Primary metabolites in blood plasma of normoglycemic non-obese diabetic (NOD) mice, measured by GC-TOF mass spectrometry

Non-obese diabetic (NOD) mice develop type 1 diabetes spontaneously, through autoimmune destruction of the insulin-producing beta cells of the pancreas, but not every animal progresses to overt disease. These plasma samples come from NOD mice that were still normoglycemic at sacrifice, judged by blood glucose after a four-hour fast. Small polar metabolites were derivatized and measured by gas chromatography with time-of-flight mass spectrometry and electron ionization.

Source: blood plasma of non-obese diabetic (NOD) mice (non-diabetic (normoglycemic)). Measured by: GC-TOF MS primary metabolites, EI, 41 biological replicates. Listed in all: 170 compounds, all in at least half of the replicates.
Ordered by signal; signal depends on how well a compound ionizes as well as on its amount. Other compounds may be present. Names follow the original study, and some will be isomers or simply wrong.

1. Glucose
2. Urea
3. Lactic acid
4. Cholesterol
5. Alanine
6. Valine
7. Leucine
8. Stearic acid
9. Glycine
10. Pyroglutamic acid
11. Isoleucine
12. Citric acid
13. Glycerol
14. Lysine
15. Serine
16. Threonine
17. Tyrosine
18. Palmitic acid
19. Tryptophan
20. 3-Hydroxybutyric acid
21. Mannose
22. myo-Inositol
23. Taurine
24. 1,5-Anhydroglucitol
25. Glutamine
26. Phenylalanine
27. Fructose
28. Ornithine
29. Proline
30. Glucuronic acid
31. Hippuric acid
32. Xylose
33. 4-Hydroxyproline
34. Allantoin
35. Methionine
36. Ethanolamine
37. Fucose
38. Pelargonic acid
39. Pseudouridine
40. Glutamic acid
41. N-Methylalanine
42. Threonic acid
43. Pyruvic acid
44. Allantoic acid
45. Glycerol 3-phosphate
46. Palmitoleic acid
47. 5-Methoxytryptamine
48. Glyceric acid
49. Uric acid
50. Benzoic acid
51. Creatinine
52. Galacturonic acid
53. Uracil
54. Oleic acid
55. 1,3-Propanediol
56. Arachidonic acid
57. Arachidic acid
58. 2-Pyrrolidinone
59. Glycolic acid
60. Pyrophosphate
61. Nicotinic acid
62. Linoleic acid
63. 2-Hydroxyvaleric acid
64. Xylitol
65. 2-Ketoisocaproic acid
66. Aminomalonic acid
67. Pantothenic acid
68. Parabanic acid
69. Lauric acid
70. Linolenic acid
71. Isocitric acid
72. Cysteine
73. Heptadecanoic acid
74. Malic acid
75. Trehalose
76. Sorbitol
77. Cystine
78. Indole-3-lactic acid
79. Deoxytetronic acid
80. Aspartic acid
81. Phenylethylamine
82. 2-Oxoglutaric acid
83. 2,5-Dihydroxypyrazine
84. Arabinose
85. Citrulline
86. Galactosylglycerol
87. trans-4-Hydroxyproline
88. Succinic acid
89. Asparagine
90. Capric acid
91. Myristic acid
92. Tocopherol
93. Isothreonic acid
94. Tagatose
95. Phosphoethanolamine
96. Pipecolic acid
97. 2-Hydroxyglutaric acid
98. Hydrocinnamic acid
99. AMP
100. Erythritol
101. Glucose 1-phosphate
102. 2-Phenylpropanol
103. 3-Phosphoglyceric acid
104. 2-Hydroxy-2-methylbutanoic acid
105. beta-Sitosterol
106. N-Acetylglycine
107. Fumaric acid
108. Hydroxycarbamic acid
109. Gluconic acid lactone
110. CDP
111. Isobutene glycol
112. Adipic acid
113. Glucaric acid
114. Dodecanol
115. Shikimic acid
116. Lactobionic acid
117. Idonic acid
118. Ribonic acid
119. 2-Aminoadipic acid
120. MG 16:0
121. 4-Hydroxybutyric acid
122. Lactamide
123. 5b-Cholestanol
124. Thymine
125. Trihydroxypyrazine
126. N-Acetyltryptophan
127. Orotic acid
128. Glucose 6-phosphate
129. Putrescine
130. MG 18:0
131. Threitol
132. 4-Hydroxybenzoic acid
133. Hypoxanthine
134. Inulobiose
135. Methionine sulfoxide
136. 2-Deoxytetronic acid
137. 2,3-Dihydroxypyridine
138. Glutaric acid
139. Homoserine
140. Levoglucosan
141. Maltose
142. Sulfuric acid
143. Stigmasterol
144. 5-Hydroxymethyl-2-furoic acid
145. Mandelic acid
146. Pinitol
147. Inosine
148. Fructose 6-phosphate
149. Galactinol
150. Sucrose
151. Azelaic acid
152. beta-Alanine
153. Nicotinamide
154. Xanthosine
155. Aconitic acid
156. 2,3-Dihydroxybutanoic acid
157. Galactonic acid
158. 3,6-Anhydrogalactose
159. 4-Cholesten-3-one
160. gamma-Glutamylvaline
161. 5-Hydroxyindoleacetic acid
162. Uridine
163. Sophorose
164. Xanthine
165. 2,3,5-Trihydroxypyrazine
166. Raffinose
167. Cholic acid
168. Ribitol
169. Ribose
170. Arabitol

Glucose, urea and lactic acid rank near the top alongside cholesterol and the abundant amino acids alanine, valine, leucine and glycine, the pattern expected of mammalian plasma. Peak areas in this kind of assay depend on how well each compound derivatizes and ionizes, so ranks between chemically different compounds are only approximate.